RPLP1 – Uncharacterized protein, Oryctolagus cuniculus

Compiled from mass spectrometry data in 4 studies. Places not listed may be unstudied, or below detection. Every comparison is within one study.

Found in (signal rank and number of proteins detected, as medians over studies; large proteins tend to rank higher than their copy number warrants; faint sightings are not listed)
liver; no. 280 of 800 (2 studies, 260 to 290)
heart left ventricle; no. 1800 of 4300 (1 study)

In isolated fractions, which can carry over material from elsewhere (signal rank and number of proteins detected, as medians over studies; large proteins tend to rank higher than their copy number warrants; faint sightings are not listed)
brain, extracellular vesicles; no. 470 of 1600 (1 study)